**YBX2 Y-box binding protein 2 in Bos taurus [A0A3Q1LU70]**

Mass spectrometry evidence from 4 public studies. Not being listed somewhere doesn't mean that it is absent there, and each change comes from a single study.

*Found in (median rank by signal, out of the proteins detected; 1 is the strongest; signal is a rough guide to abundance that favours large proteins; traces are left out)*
- oocytes | #95 of 700 (2 studies, 86 to 100)
- 4-6 cell embryo | #160 of 1600 (1 study)
- 8-12 cell embryo | #230 of 1600 (1 study)
- embryo | #340 of 1700 (1 study)

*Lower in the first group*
- blastocyst vs 8-12 cell stage [pools of 4 in vivo-developed embryos from Holstein donor cows]: 4.6× (n=4)